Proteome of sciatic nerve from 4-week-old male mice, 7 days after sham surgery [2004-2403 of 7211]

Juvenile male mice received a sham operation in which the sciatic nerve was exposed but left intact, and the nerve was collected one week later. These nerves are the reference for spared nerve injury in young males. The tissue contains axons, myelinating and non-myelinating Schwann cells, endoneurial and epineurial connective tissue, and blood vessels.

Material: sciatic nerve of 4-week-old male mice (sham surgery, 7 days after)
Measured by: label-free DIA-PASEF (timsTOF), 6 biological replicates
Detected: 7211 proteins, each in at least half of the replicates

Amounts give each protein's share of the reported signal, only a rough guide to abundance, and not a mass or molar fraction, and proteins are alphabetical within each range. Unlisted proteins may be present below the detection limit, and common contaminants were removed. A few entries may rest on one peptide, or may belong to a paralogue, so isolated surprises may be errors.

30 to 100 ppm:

| symbol | description |
| --- | --- |
| Abca9 | ATP-binding cassette sub-family A member 9 |
| Abcb1a/Abcb1b | ATP-dependent translocase ABCB1 |
| Abcf1 | ATP-binding cassette sub-family F member 1 |
| Abcf2 | ATP-binding cassette sub-family F member 2 |
| Abhd4 | (Lyso)-N-acylphosphatidylethanolamine lipase |
| Ablim1 | Actin-binding LIM protein 1 |
| Acad10 | Acyl-CoA dehydrogenase family member 10 |
| Acad9 | Complex I assembly factor ACAD9, mitochondrial |
| Acox1 | Peroxisomal acyl-coenzyme A oxidase 1 |
| Adam22 | Disintegrin and metalloproteinase domain-containing protein 22 |
| Adam23 | Disintegrin and metalloproteinase domain-containing protein 23 |
| Adrm1 | Proteasomal ubiquitin receptor ADRM1 |
| Adss1 | Adenylosuccinate synthetase isozyme 1 |
| Afg3l2 | Mitochondrial inner membrane m-AAA protease component AFG3L2 |
| Agfg1 | Arf-GAP domain and FG repeat-containing protein 1 |
| Ampd2 | AMP deaminase 2 |
| Ankfy1 | Rabankyrin-5 |
| Ano10 | Anoctamin-10 |
| Ap1s2 | AP-1 complex subunit sigma-2 |
| Ap3b1 | AP-3 complex subunit beta-1 |
| Ap3b2 | AP-3 complex subunit beta-2 |
| Apeh | Acylamino-acid-releasing enzyme |
| Apool | MICOS complex subunit Mic27 |
| Appl1 | DCC-interacting protein 13-alpha |
| Arfgap2 | ADP-ribosylation factor GTPase-activating protein 2 |
| Arglu1 | Arginine and glutamate-rich protein 1 |
| Arhgap17 | Rho GTPase-activating protein 17 |
| Arhgap39 | Rho GTPase-activating protein 39 |
| Arhgef10 | Rho guanine nucleotide exchange factor 10 |
| Arhgef17 | Rho guanine nucleotide exchange factor 17 |
| Arhgef6/Arhgef7 | Rho guanine nucleotide exchange factor 6 |
| Arl2 | ADP-ribosylation factor-like protein 2 |
| Atg7 | Ubiquitin-like modifier-activating enzyme ATG7 |
| Atp13a1 | Endoplasmic reticulum transmembrane helix translocase |
| Atp1b2 | Sodium/potassium-transporting ATPase subunit beta-2 |
| Atp2b2 | Plasma membrane calcium-transporting ATPase 2 |
| Atp8a1 | Phospholipid-transporting ATPase IA |
| Baz1b | Tyrosine-protein kinase BAZ1B |
| Blk/Cdk20/Cilk1/… | Tyrosine-protein kinase Blk |
| Bphl | Serine hydrolase BPHL |
| Btf3l4 | Transcription factor BTF3 homolog 4 |
| C1s1/C1s2 | Complement C1s-1 subcomponent |
| C4bpa | C4b-binding protein |
| C5 | Complement C5 |
| Cad | Multifunctional protein CAD |
| Cadm1 | Cell adhesion molecule 1 |
| Calca |  |
| Camk1/Camk1d | Calcium/calmodulin-dependent protein kinase type 1 |
| Carhsp1 | Calcium-regulated heat stable protein 1 |
| Cars1 | Cysteine--tRNA ligase, cytoplasmic |
| Cask | Peripheral plasma membrane protein CASK |
| Casq1 | Calsequestrin-1 |
| Cbfb | Core-binding factor subunit beta |
| Cbr3 | Carbonyl reductase [NADPH] 3 |
| Cc2d1b | Coiled-coil and C2 domain-containing protein 1B |
| Ccdc47 | PAT complex subunit CCDC47 |
| Ccny | Cyclin-Y |
| Cd55 | Complement decay-accelerating factor, GPI-anchored |
| Cdc42ep4 | Cdc42 effector protein 4 |
| Cdh13 | Cadherin-13 |
| Cdh2 | Cadherin-2 |
| Cds2 | Phosphatidate cytidylyltransferase 2 |
| Cdv3 | Protein CDV3 |
| Chat | Choline O-acetyltransferase |
| Chp1 | Calcineurin B homologous protein 1 |
| Chtop | Chromatin target of PRMT1 protein |
| Cldn1 | Claudin-1 |
| Clip2 | CAP-Gly domain-containing linker protein 2 |
| Cluh | Clustered mitochondria protein homolog |
| Col11a1 | Collagen alpha-1(XI) chain |
| Copg2 | Coatomer subunit gamma-2 |
| Cops7a | COP9 signalosome complex subunit 7a |
| Copz1 | Coatomer subunit zeta-1 |
| Copz2 | Coatomer subunit zeta-2 |
| Cpn2 | Carboxypeptidase N subunit 2 |
| Cpsf6 | Cleavage and polyadenylation specificity factor subunit 6 |
| Crtap | Cartilage-associated protein |
| Cryzl2 | Quinone oxidoreductase-like protein 2 |
| Csad | Cysteine sulfinic acid decarboxylase |
| Cst3 | Cystatin-C |
| Cul3 | Cullin-3 |
| Cyp2u1 | Cytochrome P450 2U1 |
| Cyp51a1 | Lanosterol 14-alpha demethylase |
| Dab2 | Disabled homolog 2 |
| Dcakd | Dephospho-CoA kinase domain-containing protein |
| Dctn5 | Dynactin subunit 5 |
| Ddx46 | Probable ATP-dependent RNA helicase DDX46 |
| Dhfr | Dihydrofolate reductase |
| Dhrs7 | Dehydrogenase/reductase SDR family member 7 |
| Dhx15 | ATP-dependent RNA helicase DHX15 |
| Dhx36 | ATP-dependent DNA/RNA helicase DHX36 |
| Dlg1 | Disks large homolog 1 |
| Dmtn | Dematin |
| Dnajb11 | DnaJ homolog subfamily B member 11 |
| Dnajc11 | DnaJ homolog subfamily C member 11 |
| Dock7 | Dedicator of cytokinesis protein 7 |
| Dock9 | Dedicator of cytokinesis protein 9 |
| Dpm1 | Dolichol-phosphate mannosyltransferase subunit 1 |
| Dpp7 | Dipeptidyl peptidase 2 |
| Dpysl4 | Dihydropyrimidinase-related protein 4 |
| Drg2 | Developmentally-regulated GTP-binding protein 2 |
| Dtd1 | D-aminoacyl-tRNA deacylase 1 |
| Dync1i1 | Cytoplasmic dynein 1 intermediate chain 1 |
| Eea1 | Early endosome antigen 1 |
| Ehbp1 | EH domain-binding protein 1 |
| Eif2b2 | Translation initiation factor eIF2B subunit beta |
| Eln | Elastin |
| Elovl1 | Very long chain fatty acid elongase 1 |
| Emd | Emerin |
| Emilin1 | EMILIN-1 |
| Emilin2 | EMILIN-2 |
| Ermp1 | Endoplasmic reticulum metallopeptidase 1 |
| Esyt2 | Extended synaptotagmin-2 |
| Ethe1 | Persulfide dioxygenase ETHE1, mitochondrial |
| Exoc4 | Exocyst complex component 4 |
| Fam114a1 | Protein Noxp20 |
| Farsa | Phenylalanine--tRNA ligase alpha subunit |
| Farsb | Phenylalanine--tRNA ligase beta subunit |
| Fbln1 | Fibulin-1 |
| Fdxr | NADPH:adrenodoxin oxidoreductase, mitochondrial |
| Fhl2 | Four and a half LIM domains protein 2 |
| Fis1 | Mitochondrial fission 1 protein |
| Fkbp1b | Peptidyl-prolyl cis-trans isomerase FKBP1B |
| Fkbp7 | Peptidyl-prolyl cis-trans isomerase FKBP7 |
| Fmnl1/Fmnl2 | Formin-like protein 1 |
| Fmo2 | Dimethylaniline monooxygenase [N-oxide-forming] 2 |
| Fnbp1l | Formin-binding protein 1-like |
| Fut8 | Alpha-(1,6)-fucosyltransferase |
| Fxr1 | RNA-binding protein FXR1 |
| Fxyd1 | Phospholemman |
| Gab1 | GRB2-associated-binding protein 1 |
| Gabarap/Gabarapl1/Gabarapl2 | Gamma-aminobutyric acid receptor-associated protein |
| Gak | Cyclin-G-associated kinase |
| Galc | Galactocerebrosidase |
| Galm | Galactose mutarotase |
| Gbe1 | 1,4-alpha-glucan-branching enzyme |
| Gfpt1 | Glutamine--fructose-6-phosphate aminotransferase [isomerizing] 1 |
| Gfpt2 | Glutamine--fructose-6-phosphate aminotransferase [isomerizing] 2 |
| Ghitm | Growth hormone-inducible transmembrane protein |
| Glb1 | Beta-galactosidase |
| Glrx | Glutaredoxin-1 |
| Gmds | GDP-mannose 4,6 dehydratase |
| Gmppa | Mannose-1-phosphate guanylyltransferase regulatory subunit alpha |
| Gna12 | Guanine nucleotide-binding protein subunit alpha-12 |
| Gnal | Guanine nucleotide-binding protein G(olf) subunit alpha |
| Gnl1 | Guanine nucleotide-binding protein-like 1 |
| Gorasp2 | Golgi reassembly-stacking protein 2 |
| Gpc4/Gpc6 | Glypican-4 |
| Gpc6 | Glypican-6 |
| Gphn | Gephyrin |
| Gss | Glutathione synthetase |
| Gstk1 | Glutathione S-transferase kappa 1 |
| Gstz1 | Maleylacetoacetate isomerase |
| Gusb | Beta-glucuronidase |
| H2-Aa |  |
| H6pd | GDH/6PGL endoplasmic bifunctional protein |
| Hcls1 | Hematopoietic lineage cell-specific protein |
| Hebp1 | Heme-binding protein 1 |
| Hint3 | Adenosine 5'-monophosphoramidase HINT3 |
| Hmga1 | High mobility group protein HMG-I/HMG-Y |
| Hook3 | Protein Hook homolog 3 |
| Hsd17b8 | (3R)-3-hydroxyacyl-CoA dehydrogenase |
| Hspa12b | Heat shock 70 kDa protein 12B |
| Ica |  |
| Ifitm2 | Interferon-induced transmembrane protein 2 |
| Igbp1 | Immunoglobulin-binding protein 1 |
| Igfbp5 | Insulin-like growth factor-binding protein 5 |
| Impdh2 | Inosine-5'-monophosphate dehydrogenase 2 |
| Ipo4 | Importin-4 |
| Isoc1 | Isochorismatase domain-containing protein 1 |
| Isyna1 | Inositol-3-phosphate synthase 1 |
| Itgb2 | Integrin beta-2 |
| Itgb3 | Integrin beta-3 |
| Itm2b | Integral membrane protein 2B |
| Itpka | Inositol-trisphosphate 3-kinase A |
| Kank2 | KN motif and ankyrin repeat domain-containing protein 2 |
| Kif5c | Kinesin heavy chain isoform 5C |
| Kifap3 | Kinesin-associated protein 3 |
| Lars1 | Leucine--tRNA ligase, cytoplasmic |
| Ldb3 | LIM domain-binding protein 3 |
| Letm1 | Mitochondrial proton/calcium exchanger protein |
| Lgals3bp | Galectin-3-binding protein |
| Lipa | Lysosomal acid lipase/cholesteryl ester hydrolase |
| Lmf1 | Lipase maturation factor 1 |
| Lpar1 | Lysophosphatidic acid receptor 1 |
| Lrpprc | Leucine-rich PPR motif-containing protein, mitochondrial |
| Lrrc1/Scrib | Leucine-rich repeat-containing protein 1 |
| Lrrc57 | Leucine-rich repeat-containing protein 57 |
| Lsm2 | U6 snRNA-associated Sm-like protein LSm2 |
| Lsm4 | U6 snRNA-associated Sm-like protein LSm4 |
| Luc7l/Luc7l2 | Putative RNA-binding protein Luc7-like 1 |
| Luc7l2 | Putative RNA-binding protein Luc7-like 2 |
| Lyn | Tyrosine-protein kinase Lyn |
| Lypla1 | Acyl-protein thioesterase 1 |
| Lzic | Protein LZIC |
| Macroh2a2 | Core histone macro-H2A.2 |
| Man1a1 | Mannosyl-oligosaccharide 1,2-alpha-mannosidase IA |
| Map1s | Microtubule-associated protein 1S |
| Map2k3/Map2k6 | Dual specificity mitogen-activated protein kinase kinase 3 |
| Map2k6 | Dual specificity mitogen-activated protein kinase kinase 6 |
| Map4k4 | Mitogen-activated protein kinase kinase kinase kinase 4 |
| Map7d2 | MAP7 domain-containing protein 2 |
| Mark1/Mark2/Mark3/… | Serine/threonine-protein kinase MARK1 |
| Mb | Myoglobin |
| Mccc1 | Methylcrotonoyl-CoA carboxylase subunit alpha, mitochondrial |
| Mccc2 | Methylcrotonoyl-CoA carboxylase beta chain, mitochondrial |
| Mcpt3 | Mast cell protease 3 |
| Mdp1 | Magnesium-dependent phosphatase 1 |
| Me2 | NAD-dependent malic enzyme, mitochondrial |
| Mecr | Enoyl-[acyl-carrier-protein] reductase, mitochondrial |
| Mettl14 | N(6)-adenosine-methyltransferase non-catalytic subunit METTL14 |
| Micos13 | MICOS complex subunit MIC13 |
| Mmp2 | 72 kDa type IV collagenase |
| Mob2 | MOB kinase activator 2 |
| Mob4 | MOB-like protein phocein |
| Mogs | Mannosyl-oligosaccharide glucosidase |
| Mpp2/Pals2 | MAGUK p55 subfamily member 2 |
| mt-Co3 | Cytochrome c oxidase subunit 3 |
| Mtmr2 | Phosphatidylinositol-3,5-bisphosphate 3-phosphatase MTMR2 |
| Mtx1 | Metaxin-1 |
| Mybbp1a | Myb-binding protein 1A |
| Myef2 | Myelin expression factor 2 |
| Myg1 | MYG1 exonuclease |
| Mylk | Myosin light chain kinase, smooth muscle |
| Myo9b | Unconventional myosin-IXb |
| Nagk | N-acetyl-D-glucosamine kinase |
| Ncoa5 | Nuclear receptor coactivator 5 |
| Ncstn | Nicastrin |
| Ndufa2 | NADH dehydrogenase [ubiquinone] 1 alpha subcomplex subunit 2 |
| Ndufa5 | NADH dehydrogenase [ubiquinone] 1 alpha subcomplex subunit 5 |
| Ndufb1 | NADH dehydrogenase [ubiquinone] 1 beta subcomplex subunit 1 |
| Ndufc2 | NADH dehydrogenase [ubiquinone] 1 subunit C2 |
| Necap2 | Adaptin ear-binding coat-associated protein 2 |
| Nedd8 | Ubiquitin-like protein NEDD8 |
| Nek7 | Serine/threonine-protein kinase Nek7 |
| Nenf | Neudesin |
| Nif3l1 | NIF3-like protein 1 |
| Nipsnap3b | Protein NipSnap homolog 3B |
| Nmral1 | NmrA-like family domain-containing protein 1 |
| Nmt1 | Glycylpeptide N-tetradecanoyltransferase 1 |
| Nomo1 | BOS complex subunit NOMO1 |
| Nop56 | Nucleolar protein 56 |
| Nqo1 | NAD(P)H dehydrogenase [quinone] 1 |
| Nrbp2 | Nuclear receptor-binding protein 2 |
| Nudcd2 | NudC domain-containing protein 2 |
| Nudt21 | Cleavage and polyadenylation specificity factor subunit 5 |
| Numa1 | Nuclear mitotic apparatus protein 1 |
| Ociad1 | OCIA domain-containing protein 1 |
| Oplah | 5-oxoprolinase |
| Osbp | Oxysterol-binding protein 1 |
| P4ha2 | Prolyl 4-hydroxylase subunit alpha-2 |
| Pabpn1 | Polyadenylate-binding protein 2 |
| Pacs2 | Phosphofurin acidic cluster sorting protein 2 |
| Papss1 | Bifunctional 3'-phosphoadenosine 5'-phosphosulfate synthase 1 |
| Parp3 | Protein mono-ADP-ribosyltransferase PARP3 |
| Pcbd1 | Pterin-4-alpha-carbinolamine dehydratase |
| Pcca | Propionyl-CoA carboxylase alpha chain, mitochondrial |
| Pck2 | Phosphoenolpyruvate carboxykinase [GTP], mitochondrial |
| Pdia5 | Protein disulfide-isomerase A5 |
| Pdxdc1 | Pyridoxal-dependent decarboxylase domain-containing protein 1 |
| Pecam1 | Platelet endothelial cell adhesion molecule |
| Pfkfb4 | 6-phosphofructo-2-kinase/fructose-2,6-bisphosphatase 4 |
| Phyhipl | Phytanoyl-CoA hydroxylase-interacting protein-like |
| Pip4k2c | Phosphatidylinositol 5-phosphate 4-kinase type-2 gamma |
| Pitpnb | Phosphatidylinositol transfer protein beta isoform |
| Plaa | Phospholipase A-2-activating protein |
| Plac8 | Placenta-specific gene 8 protein |
| Plcd1 | 1-phosphatidylinositol 4,5-bisphosphate phosphodiesterase delta-1 |
| Plekho2 | Pleckstrin homology domain-containing family O member 2 |
| Plod1 | Procollagen-lysine,2-oxoglutarate 5-dioxygenase 1 |
| Plod3 | Multifunctional procollagen lysine hydroxylase and glycosyltransferase LH3 |
| Plxnb1 | Plexin-B1 |
| Pmm2 | Phosphomannomutase 2 |
| Poglut3 | Protein O-glucosyltransferase 3 |
| Pon3 | Serum paraoxonase/lactonase 3 |
| Ppm1b | Protein phosphatase 1B |
| Ppp1r12a/Ppp1r12b | Protein phosphatase 1 regulatory subunit 12A |
| Ppp1r18 | Phostensin |
| Ppp1r21 | Protein phosphatase 1 regulatory subunit 21 |
| Ppp2r5b | Serine/threonine-protein phosphatase 2A 56 kDa regulatory subunit beta isoform |
| Ppp2r5e | Serine/threonine-protein phosphatase 2A 56 kDa regulatory subunit epsilon isoform |
| Ppp6c | Serine/threonine-protein phosphatase 6 catalytic subunit |
| Prkaa1 | 5'-AMP-activated protein kinase catalytic subunit alpha-1 |
| Prkag1 | 5'-AMP-activated protein kinase subunit gamma-1 |
| Prkar2b | cAMP-dependent protein kinase type II-beta regulatory subunit |
| Prkcd | Protein kinase C delta type |
| Procr | Endothelial protein C receptor |
| Prrc1 | Protein PRRC1 |
| Psmb8 | Proteasome subunit beta type-8 |
| Psmd8 | 26S proteasome non-ATPase regulatory subunit 8 |
| Psmf1 | Proteasome inhibitor PI31 subunit |
| Pspc1 | Paraspeckle component 1 |
| Ptbp3 | Polypyrimidine tract-binding protein 3 |
| Pter | N-acetyltaurine hydrolase |
| Ptgr3 | Prostaglandin reductase-3 |
| Ptprj | Receptor-type tyrosine-protein phosphatase eta |
| Puf60 | Poly(U)-binding-splicing factor PUF60 |
| Pxdn | Peroxidasin homolog |
| Pycr2 | Pyrroline-5-carboxylate reductase 2 |
| Qars1 | Glutamine--tRNA ligase |
| Qsox1 | Sulfhydryl oxidase 1 |
| Rab32 | Ras-related protein Rab-32 |
| Rab33b | Ras-related protein Rab-33B |
| Rab4b | Ras-related protein Rab-4B |
| Rbbp9 | Serine hydrolase RBBP9 |
| Rbm14 | RNA-binding protein 14 |
| Rbm39 | RNA-binding protein 39 |
| Rbm8a | RNA-binding protein 8A |
| Rcn2 | Reticulocalbin-2 |
| Rigi | Antiviral innate immune response receptor RIG-I |
| Rnpep | Aminopeptidase B |
| Rock1/Rock2 | Rho-associated protein kinase 1 |
| Rraga/Rragb | Ras-related GTP-binding protein A |
| Rras2 | Ras-related protein R-Ras2 |
| RtcA | RNA 3'-terminal phosphate cyclase |
| S100a9 | Protein S100-A9 |
| Sae1 | SUMO-activating enzyme subunit 1 |
| Samm50 | Sorting and assembly machinery component 50 homolog |
| Sar1b | Small COPII coat GTPase SAR1B |
| Scamp3 | Secretory carrier-associated membrane protein 3 |
| Scarb2 | Lysosome membrane protein 2 |
| Septin5 | Septin-5 |
| Setd7 | Histone-lysine N-methyltransferase SETD7 |
| Sf3b1 | Splicing factor 3B subunit 1 |
| Sh3pxd2b | SH3 and PX domain-containing protein 2B |
| Siglec1 | Sialoadhesin |
| Slc1a5 | Neutral amino acid transporter B(0) |
| Slc25a13 | Electrogenic aspartate/glutamate antiporter SLC25A13, mitochondrial |
| Slc27a4 | Long-chain fatty acid transport protein 4 |
| Slc7a5 | Large neutral amino acids transporter small subunit 1 |
| Slk | STE20-like serine/threonine-protein kinase |
| Smc3 | Structural maintenance of chromosomes protein 3 |
| Smchd1 | Structural maintenance of chromosomes flexible hinge domain-containing protein 1 |
| Smtn | Smoothelin |
| Snap91 | Clathrin coat assembly protein AP180 |
| Snrnp200 | U5 small nuclear ribonucleoprotein 200 kDa helicase |
| Snrpa | U1 small nuclear ribonucleoprotein A |
| Snrpb/Snrpn | Small nuclear ribonucleoprotein-associated protein B |
| Snx27 | Sorting nexin-27 |
| Snx4 | Sorting nexin-4 |
| Snx9 | Sorting nexin-9 |
| Spag9 | C-Jun-amino-terminal kinase-interacting protein 4 |
| Spast | Spastin |
| Spcs3 | Signal peptidase complex subunit 3 |
| Srgap2 | SLIT-ROBO Rho GTPase-activating protein 2 |
| Srl | Sarcalumenin |
| Srp68 | Signal recognition particle subunit SRP68 |
| Sspn | Sarcospan |
| Steap4 | Metalloreductase STEAP4 |
| Stoml2 | Stomatin-like protein 2, mitochondrial |
| Strip1/Strip2 | Striatin-interacting protein 1 |
| Stx2 | Syntaxin-2 |
| Stx4 | Syntaxin-4 |
| Stxbp3 | Syntaxin-binding protein 3 |
| Suclg2 | Succinate--CoA ligase [GDP-forming] subunit beta, mitochondrial |
| Sun2 | SUN domain-containing protein 2 |
| Swap70 | Switch-associated protein 70 |
| Tacc1 | Transforming acidic coiled-coil-containing protein 1 |
| Taok3 | Serine/threonine-protein kinase TAO3 |
| Tbca | Tubulin-specific chaperone A |
| Thbs3 | Thrombospondin-3 |
| Thnsl2 | Threonine synthase-like 2 |
| Tmem30a | Cell cycle control protein 50A |
| Tmem33 | Transmembrane protein 33 |
| Tmx4 | Thioredoxin-related transmembrane protein 4 |
| Tollip | Toll-interacting protein |
| Tomm40 | Mitochondrial import receptor subunit TOM40 homolog |
| Top1 | DNA topoisomerase 1 |
| Tpr | Nucleoprotein TPR |
| Trappc3 | Trafficking protein particle complex subunit 3 |
| Tsg101 | Tumor susceptibility gene 101 protein |
| Tspan15 | Tetraspanin-15 |
| Ttl | Tubulin--tyrosine ligase |
| Ttll12 | Tubulin--tyrosine ligase-like protein 12 |
| Uap1 | UDP-N-acetylhexosamine pyrophosphorylase |
| Uba5 | Ubiquitin-like modifier-activating enzyme 5 |
| Ubap2l | Ubiquitin-associated protein 2-like |
| Ube2d1 | Ubiquitin-conjugating enzyme E2 D1 |
| Ube2d3 | Ubiquitin-conjugating enzyme E2 D3 |
| Ube2o | (E3-independent) E2 ubiquitin-conjugating enzyme UBE2O |
| Ubl5 | Ubiquitin-like protein 5 |
| Ubr4 | E3 ubiquitin-protein ligase UBR4 |
| Ubxn1 | UBX domain-containing protein 1 |
| Ufd1 | Ubiquitin recognition factor in ER-associated degradation protein 1 |
| Umps | Uridine 5'-monophosphate synthase |
| Uqcr10 | Cytochrome b-c1 complex subunit 9 |
| Uqcrb | Cytochrome b-c1 complex subunit 7 |
| Uqcrh | Cytochrome b-c1 complex subunit 6, mitochondrial |
| Usp7 | Ubiquitin carboxyl-terminal hydrolase 7 |
| Vps18 | Vacuolar protein sorting-associated protein 18 homolog |
| Vps51 | Vacuolar protein sorting-associated protein 51 homolog |
| Vwa8 | von Willebrand factor A domain-containing protein 8 |
| Wdfy1 | WD repeat and FYVE domain-containing protein 1 |
| Xpnpep2 | Xaa-Pro aminopeptidase 2 |
| Xpo7 | Exportin-7 |
| Yars2 | Tyrosine--tRNA ligase, mitochondrial |
| Yif1b | Protein YIF1B |
| Zc2hc1a | Zinc finger C2HC domain-containing protein 1A |
| Zmpste24 | CAAX prenyl protease 1 homolog |
| Znf830 | Zinc finger protein 830 |